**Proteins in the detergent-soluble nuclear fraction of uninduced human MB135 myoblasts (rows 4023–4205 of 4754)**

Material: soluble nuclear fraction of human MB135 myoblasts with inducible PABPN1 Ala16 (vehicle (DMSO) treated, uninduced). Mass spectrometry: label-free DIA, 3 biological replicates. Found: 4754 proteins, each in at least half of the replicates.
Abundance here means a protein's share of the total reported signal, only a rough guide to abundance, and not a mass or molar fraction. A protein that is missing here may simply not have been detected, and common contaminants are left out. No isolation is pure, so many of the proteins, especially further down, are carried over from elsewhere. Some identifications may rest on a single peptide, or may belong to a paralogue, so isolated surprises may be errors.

4023. PATZ1 (POZ-, AT hook-, and zinc finger-containing protein 1) [Q9HBE1]; 5.1 ppm
4024. NAGLU (Alpha-N-acetylglucosaminidase) [P54802]; 5.1 ppm
4025. CUTC (Copper homeostasis protein cutC homolog) [Q9NTM9]; 5.1 ppm
4026. FNDC3A (Fibronectin type-III domain-containing protein 3A) [Q9Y2H6]; 5.1 ppm
4027. MCRS1 (Microspherule protein 1) [Q96EZ8]; 5.1 ppm
4028. TUBGCP2 (Gamma-tubulin complex component 2) [Q9BSJ2]; 5.1 ppm
4029. MVB12A (Multivesicular body subunit 12A) [Q96EY5]; 5 ppm
4030. EFL1 (Elongation factor-like GTPase 1) [Q7Z2Z2]; 5 ppm
4031. HLA-C (HLA class I histocompatibility antigen, C alpha chain) [P10321]; 5 ppm
4032. GUK1 (Guanylate kinase) [Q16774]; 5 ppm
4033. MRPL9 (Large ribosomal subunit protein bL9m) [Q9BYD2]; 5 ppm
4034. NRDC (Nardilysin) [O43847]; 5 ppm
4035. ITGA11 (Integrin alpha-11) [Q9UKX5]; 5 ppm
4036. RPAP2 (Putative RNA polymerase II subunit B1 CTD phosphatase RPAP2) [Q8IXW5]; 5 ppm
4037. OSBPL9 (Oxysterol-binding protein-related protein 9) [Q96SU4]; 5 ppm
4038. IFFO1 (Non-homologous end joining factor IFFO1) [Q0D2I5]; 5 ppm
4039. NRDE2 (Nuclear exosome regulator NRDE2) [Q9H7Z3]; 5 ppm
4040. PRR12 (Proline-rich protein 12) [Q9ULL5]; 5 ppm
4041. CHMP1B (Charged multivesicular body protein 1b) [Q7LBR1]; 5 ppm
4042. RNASEH2C (Ribonuclease H2 subunit C) [Q8TDP1]; 5 ppm
4043. ERMP1 (Endoplasmic reticulum metallopeptidase 1) [Q7Z2K6]; 5 ppm
4044. ADGRB1 (Adhesion G protein-coupled receptor B1) [O14514]; 5 ppm
4045. TRMT5 (tRNA (guanine(37)-N(1))-methyltransferase) [Q32P41]; 5 ppm
4046. LMBRD2 (G-protein coupled receptor-associated protein LMBRD2) [Q68DH5]; 5 ppm
4047. ZNF106 (Zinc finger protein 106) [Q9H2Y7]; 5 ppm
4048. CLPTM1L (Lipid scramblase CLPTM1L) [Q96KA5]; 4.9 ppm
4049. HMGN2 (Non-histone chromosomal protein HMG-17) [P05204]; 4.9 ppm
4050. CHMP4A (Charged multivesicular body protein 4a) [Q9BY43]; 4.9 ppm
4051. SNX6 (Sorting nexin-6) [Q9UNH7]; 4.9 ppm
4052. TRAPPC2L (Trafficking protein particle complex subunit 2-like protein) [Q9UL33]; 4.9 ppm
4053. PRKCD (Protein kinase C delta type) [Q05655]; 4.9 ppm
4054. SRSF8 (Serine/arginine-rich splicing factor 8) [Q9BRL6]; 4.9 ppm
4055. NDUFAF3 (NADH dehydrogenase [ubiquinone] 1 alpha subcomplex assembly factor 3) [Q9BU61]; 4.9 ppm
4056. BID (BH3-interacting domain death agonist) [P55957]; 4.9 ppm
4057. RETREG3 (Reticulophagy regulator 3) [Q86VR2]; 4.9 ppm
4058. VPS53 (Vacuolar protein sorting-associated protein 53 homolog) [Q5VIR6]; 4.9 ppm
4059. FBXW8 (F-box/WD repeat-containing protein 8) [Q8N3Y1]; 4.9 ppm
4060. NCK2/NCK1 (Cytoplasmic protein NCK2) [O43639]; 4.9 ppm
4061. VPS13C (Intermembrane lipid transfer protein VPS13C) [Q709C8]; 4.9 ppm
4062. FSAF1 (40S small subunit processome assembly factor 1) [Q8NDD1]; 4.8 ppm
4063. IFT27 (Intraflagellar transport protein 27 homolog) [Q9BW83]; 4.8 ppm
4064. LIN37 (Protein lin-37 homolog) [Q96GY3]; 4.8 ppm
4065. DCBLD2 (Discoidin, CUB and LCCL domain-containing protein 2) [Q96PD2]; 4.8 ppm
4066. GPD1L (Glycerol-3-phosphate dehydrogenase 1-like protein) [Q8N335]; 4.8 ppm
4067. VPS51 (Vacuolar protein sorting-associated protein 51 homolog) [Q9UID3]; 4.8 ppm
4068. DCAF5 (DDB1- and CUL4-associated factor 5) [Q96JK2]; 4.8 ppm
4069. RTN2 (Reticulon-2) [O75298]; 4.8 ppm
4070. TNRC6A (Trinucleotide repeat-containing gene 6A protein) [Q8NDV7]; 4.8 ppm
4071. NFKB1 (Nuclear factor NF-kappa-B p105 subunit) [P19838]; 4.8 ppm
4072. NFIX (Nuclear factor 1 X-type) [Q14938]; 4.8 ppm
4073. POLB (DNA polymerase beta) [P06746]; 4.8 ppm
4074. SKIC3 (Superkiller complex protein 3) [Q6PGP7]; 4.8 ppm
4075. DHRS4 (Dehydrogenase/reductase SDR family member 4) [Q9BTZ2]; 4.8 ppm
4076. EIF2AK4 (eIF-2-alpha kinase GCN2) [Q9P2K8]; 4.8 ppm
4077. PALS1 (Protein PALS1) [Q8N3R9]; 4.7 ppm
4078. BCS1L (Mitochondrial chaperone BCS1) [Q9Y276]; 4.7 ppm
4079. TAF8 (Transcription initiation factor TFIID subunit 8) [Q7Z7C8]; 4.7 ppm
4080. CD99L2 (CD99 antigen-like protein 2) [Q8TCZ2]; 4.7 ppm
4081. GRAMD2B (GRAM domain-containing protein 2B) [Q96HH9]; 4.7 ppm
4082. CKAP2L (Cytoskeleton-associated protein 2-like) [Q8IYA6]; 4.7 ppm
4083. NFATC2IP (NFATC2-interacting protein) [Q8NCF5]; 4.7 ppm
4084. MRPL44 (Large ribosomal subunit protein mL44) [Q9H9J2]; 4.7 ppm
4085. PIGK (GPI-anchor transamidase) [Q92643]; 4.7 ppm
4086. GOLT1B (Vesicle transport protein GOT1B) [Q9Y3E0]; 4.7 ppm
4087. SAMD4B (Protein Smaug homolog 2) [Q5PRF9]; 4.7 ppm
4088. SRPX2 (Sushi repeat-containing protein SRPX2) [O60687]; 4.7 ppm
4089. CEP170B (Centrosomal protein of 170 kDa protein B) [Q9Y4F5]; 4.7 ppm
4090. WDR59 (GATOR2 complex protein WDR59) [Q6PJI9]; 4.7 ppm
4091. BTAF1 (TATA-binding protein-associated factor 172) [O14981]; 4.7 ppm
4092. ASCC1 (Activating signal cointegrator 1 complex subunit 1) [Q8N9N2]; 4.7 ppm
4093. EIF4E2 (Eukaryotic translation initiation factor 4E type 2) [O60573]; 4.6 ppm
4094. BAIAP2 (BAR/IMD domain-containing adapter protein 2) [Q9UQB8]; 4.6 ppm
4095. LSM14B (Protein LSM14 homolog B) [Q9BX40]; 4.6 ppm
4096. ANKLE2 (Ankyrin repeat and LEM domain-containing protein 2) [Q86XL3]; 4.6 ppm
4097. LENG1 (Leukocyte receptor cluster member 1) [Q96BZ8]; 4.6 ppm
4098. TUBGCP4 (Gamma-tubulin complex component 4) [Q9UGJ1]; 4.6 ppm
4099. RAB32 (Ras-related protein Rab-32) [Q13637]; 4.6 ppm
4100. TPPP3 (Tubulin polymerization-promoting protein family member 3) [Q9BW30]; 4.6 ppm
4101. KIF13A/KIF13B (Kinesin-like protein KIF13A) [Q9H1H9]; 4.6 ppm
4102. SMS (Spermine synthase) [P52788]; 4.6 ppm
4103. DNAJC2 (DnaJ homolog subfamily C member 2) [Q99543]; 4.6 ppm
4104. CISD1 (CDGSH iron-sulfur domain-containing protein 1) [Q9NZ45]; 4.6 ppm
4105. TRIP10 (Cdc42-interacting protein 4) [Q15642]; 4.6 ppm
4106. BAG5 (BAG family molecular chaperone regulator 5) [Q9UL15]; 4.6 ppm
4107. TRIM3 (Tripartite motif-containing protein 3) [O75382]; 4.6 ppm
4108. OLFML3 (Olfactomedin-like protein 3) [Q9NRN5]; 4.6 ppm
4109. TPST1 (Protein-tyrosine sulfotransferase 1) [O60507]; 4.6 ppm
4110. RGPD5 (RANBP2-like and GRIP domain-containing protein 5/6) [Q99666]; 4.6 ppm
4111. SLC2A3 (Solute carrier family 2, facilitated glucose transporter member 3) [P11169]; 4.6 ppm
4112. SNX8 (Sorting nexin-8) [Q9Y5X2]; 4.6 ppm
4113. GSTM2 (Glutathione S-transferase Mu 2) [P28161]; 4.6 ppm
4114. FBXO28 (F-box only protein 28) [Q9NVF7]; 4.5 ppm
4115. PARP14 (Protein mono-ADP-ribosyltransferase PARP14) [Q460N5]; 4.5 ppm
4116. FGL2 (Fibroleukin) [Q14314]; 4.5 ppm
4117. SCYL1 (N-terminal kinase-like protein) [Q96KG9]; 4.5 ppm
4118. CLPP (ATP-dependent Clp protease proteolytic subunit, mitochondrial) [Q16740]; 4.5 ppm
4119. TIMMDC1 (Complex I assembly factor TIMMDC1, mitochondrial) [Q9NPL8]; 4.5 ppm
4120. LIN9 (Protein lin-9 homolog) [Q5TKA1]; 4.5 ppm
4121. MIB1 (E3 ubiquitin-protein ligase MIB1) [Q86YT6]; 4.5 ppm
4122. BMI1 (Polycomb complex protein BMI-1) [P35226]; 4.5 ppm
4123. POLR3C (DNA-directed RNA polymerase III subunit RPC3) [Q9BUI4]; 4.5 ppm
4124. ARHGEF10 (Rho guanine nucleotide exchange factor 10) [O15013]; 4.5 ppm
4125. CCND1 (G1/S-specific cyclin-D1) [P24385]; 4.5 ppm
4126. ABHD16A (Phosphatidylserine lipase ABHD16A) [O95870]; 4.5 ppm
4127. TRIM16 (Tripartite motif-containing protein 16) [O95361]; 4.5 ppm
4128. APH1A (Gamma-secretase subunit APH-1A) [Q96BI3]; 4.5 ppm
4129. MYO9B (Unconventional myosin-IXb) [Q13459]; 4.5 ppm
4130. FRYL (Protein furry homolog-like) [O94915]; 4.5 ppm
4131. SPC25 (Kinetochore protein Spc25) [Q9HBM1]; 4.5 ppm
4132. PALS2 (Protein PALS2) [Q9NZW5]; 4.5 ppm
4133. GATD1 (Glutamine amidotransferase-like class 1 domain-containing protein 1) [Q8NB37]; 4.4 ppm
4134. AZGP1 (Zinc-alpha-2-glycoprotein) [P25311]; 4.4 ppm
4135. TRPV2 (Transient receptor potential cation channel subfamily V member 2) [Q9Y5S1]; 4.4 ppm
4136. DENND10P1/DENND10 (Putative DENN domain-containing protein 10 B) [Q6NSW5]; 4.4 ppm
4137. GPATCH1 (G patch domain-containing protein 1) [Q9BRR8]; 4.4 ppm
4138. BCAT1 (Branched-chain-amino-acid aminotransferase, cytosolic) [P54687]; 4.4 ppm
4139. MIA3 (Transport and Golgi organization protein 1 homolog) [Q5JRA6]; 4.4 ppm
4140. SLC41A3 (Solute carrier family 41 member 3) [Q96GZ6]; 4.4 ppm
4141. PHLDB1 (Pleckstrin homology-like domain family B member 1) [Q86UU1]; 4.4 ppm
4142. OBSL1 (Obscurin-like protein 1) [O75147]; 4.4 ppm
4143. TBCEL (Tubulin-specific chaperone cofactor E-like protein) [Q5QJ74]; 4.4 ppm
4144. MCAM (Cell surface glycoprotein MUC18) [P43121]; 4.4 ppm
4145. TAB2 (TGF-beta-activated kinase 1 and MAP3K7-binding protein 2) [Q9NYJ8]; 4.4 ppm
4146. VPS11 (Vacuolar protein sorting-associated protein 11 homolog) [Q9H270]; 4.4 ppm
4147. PNPT1 (Polyribonucleotide nucleotidyltransferase 1, mitochondrial) [Q8TCS8]; 4.4 ppm
4148. VAMP7 (Vesicle-associated membrane protein 7) [P51809]; 4.4 ppm
4149. RAB4A (Ras-related protein Rab-4A) [P20338]; 4.4 ppm
4150. GMPPA (Mannose-1-phosphate guanylyltransferase regulatory subunit alpha) [Q96IJ6]; 4.4 ppm
4151. HMGXB4 (HMG domain-containing protein 4) [Q9UGU5]; 4.3 ppm
4152. TOR1AIP2 (Torsin-1A-interacting protein 2) [Q8NFQ8]; 4.3 ppm
4153. CENPH (Centromere protein H) [Q9H3R5]; 4.3 ppm
4154. ANO6 (Anoctamin-6) [Q4KMQ2]; 4.3 ppm
4155. CHD2 (Chromodomain-helicase-DNA-binding protein 2) [O14647]; 4.3 ppm
4156. HOXC13 (Homeobox protein Hox-C13) [P31276]; 4.3 ppm
4157. ZPR1 (Zinc finger protein ZPR1) [O75312]; 4.3 ppm
4158. STRIP1 (Striatin-interacting protein 1) [Q5VSL9]; 4.3 ppm
4159. MRPS18A (Large ribosomal subunit protein mL66) [Q9NVS2]; 4.3 ppm
4160. NBAS (NBAS subunit of NRZ tethering complex) [A2RRP1]; 4.3 ppm
4161. AURKA (Aurora kinase A) [O14965]; 4.3 ppm
4162. IRF2BP1 (Interferon regulatory factor 2-binding protein 1) [Q8IU81]; 4.3 ppm
4163. EXOC7 (Exocyst complex component 7) [Q9UPT5]; 4.3 ppm
4164. PON2 (Serum paraoxonase/arylesterase 2) [Q15165]; 4.3 ppm
4165. TRAK2 (Trafficking kinesin-binding protein 2) [O60296]; 4.3 ppm
4166. CSNK1G3 (Casein kinase I isoform gamma-3) [Q9Y6M4]; 4.3 ppm
4167. HAUS5 (HAUS augmin-like complex subunit 5) [O94927]; 4.2 ppm
4168. ATG7 (Ubiquitin-like modifier-activating enzyme ATG7) [O95352]; 4.2 ppm
4169. ACO1 (Cytoplasmic aconitate hydratase) [P21399]; 4.2 ppm
4170. DOCK5 (Dedicator of cytokinesis protein 5) [Q9H7D0]; 4.2 ppm
4171. FBXW11 (F-box/WD repeat-containing protein 11) [Q9UKB1]; 4.2 ppm
4172. TIMM23 (Mitochondrial import inner membrane translocase subunit Tim23) [O14925]; 4.2 ppm
4173. CYBC1 (Cytochrome b-245 chaperone 1) [Q9BQA9]; 4.2 ppm
4174. REST (RE1-silencing transcription factor) [Q13127]; 4.2 ppm
4175. STX8 (Syntaxin-8) [Q9UNK0]; 4.2 ppm
4176. GBP1/GBP2 (Guanylate-binding protein 1) [P32455]; 4.2 ppm
4177. COG1 (Conserved oligomeric Golgi complex subunit 1) [Q8WTW3]; 4.2 ppm
4178. ARRB1 (Beta-arrestin-1) [P49407]; 4.2 ppm
4179. BLOC1S3 (Biogenesis of lysosome-related organelles complex 1 subunit 3) [Q6QNY0]; 4.1 ppm
4180. NUBP2 (Cytosolic Fe-S cluster assembly factor NUBP2) [Q9Y5Y2]; 4.1 ppm
4181. TIGAR (Fructose-2,6-bisphosphatase TIGAR) [Q9NQ88]; 4.1 ppm
4182. PPAT (Amidophosphoribosyltransferase) [Q06203]; 4.1 ppm
4183. TAF9B (Transcription initiation factor TFIID subunit 9B) [Q9HBM6]; 4.1 ppm
4184. MRPS35 (Small ribosomal subunit protein mS35) [P82673]; 4.1 ppm
4185. WNT5A (Protein Wnt-5a) [P41221]; 4.1 ppm
4186. ZFP36L2 (mRNA decay activator protein ZFP36L2) [P47974]; 4.1 ppm
4187. DDR2 (Discoidin domain-containing receptor 2) [Q16832]; 4.1 ppm
4188. HSD17B7 (3-keto-steroid reductase/17-beta-hydroxysteroid dehydrogenase 7) [P56937]; 4.1 ppm
4189. CASP6 (Caspase-6) [P55212]; 4.1 ppm
4190. NDC80 (Kinetochore protein NDC80 homolog) [O14777]; 4.1 ppm
4191. TLE3 (Transducin-like enhancer protein 3) [Q04726]; 4.1 ppm
4192. NIT1 (Deaminated glutathione amidase) [Q86X76]; 4.1 ppm
4193. PRKCA (Protein kinase C alpha type) [P17252]; 4.1 ppm
4194. WARS2 (Tryptophan--tRNA ligase, mitochondrial) [Q9UGM6]; 4.1 ppm
4195. DNAAF5 (Dynein axonemal assembly factor 5) [Q86Y56]; 4.1 ppm
4196. MTIF2 (Translation initiation factor IF-2, mitochondrial) [P46199]; 4.1 ppm
4197. CCNB1 (G2/mitotic-specific cyclin-B1) [P14635]; 4.1 ppm
4198. AGAP3/AGAP1 (Arf-GAP with GTPase, ANK repeat and PH domain-containing protein 3) [Q96P47]; 4.1 ppm
4199. ZFPL1 (Zinc finger protein-like 1) [O95159]; 4.1 ppm
4200. TFAP4 (Transcription factor AP-4) [Q01664]; 4.1 ppm
4201. TIMM17B (Mitochondrial import inner membrane translocase subunit Tim17-B) [O60830]; 4.1 ppm
4202. TTF2 (Transcription termination factor 2) [Q9UNY4]; 4.1 ppm
4203. PSAT1 (Phosphoserine aminotransferase) [Q9Y617]; 4.1 ppm
4204. KAT2B (Histone acetyltransferase KAT2B) [Q92831]; 4 ppm
4205. RAB3GAP1 (Rab3 GTPase-activating protein catalytic subunit) [Q15042]; 4 ppm